Gcna (Germ cell nuclear acidic protein), Mus musculus [A0A1D9BZF0]

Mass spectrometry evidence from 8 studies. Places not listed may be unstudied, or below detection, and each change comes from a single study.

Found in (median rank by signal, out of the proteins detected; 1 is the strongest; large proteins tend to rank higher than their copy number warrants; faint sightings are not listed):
* gastruloids | rank 610 of 5000 (1 study)
* CGR8 cells | rank 740 of 6000 (1 study)
* testis | rank 1200 of 7800 (4 studies, 440 to 2900)

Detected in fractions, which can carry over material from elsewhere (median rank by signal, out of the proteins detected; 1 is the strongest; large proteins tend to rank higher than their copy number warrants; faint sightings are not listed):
* embryonic stem cells, nuclear extract | rank 250 of 3800 (1 study)

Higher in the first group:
* mouse CCE embryonic stem cells | Lsd1 knockout vs wild type | 1.4x (n=4)

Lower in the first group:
* mouse CCE embryonic stem cells | wild-type LSD1 rescue vs Lsd1 knockout | 1.6x (n=4)
* mouse embryonic stem cell-derived gastruloids | 48 h vs 0 h | 1.9x (n=3)
* mouse embryonic stem cell-derived gastruloids | 72 h vs 0 h | 5.5x (n=3)
* mouse embryonic stem cell-derived gastruloids | 96 h vs 0 h | 3x (n=3)
* mouse embryonic stem cell-derived gastruloids | 120 h vs 0 h | 5.7x (n=3)

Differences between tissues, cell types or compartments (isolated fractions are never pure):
* FACS-sorted cells from mouse embryonic stem cell-derived gastruloids | BFP-positive vs reporter-negative cells | quantified only in BFP-positive (n=3)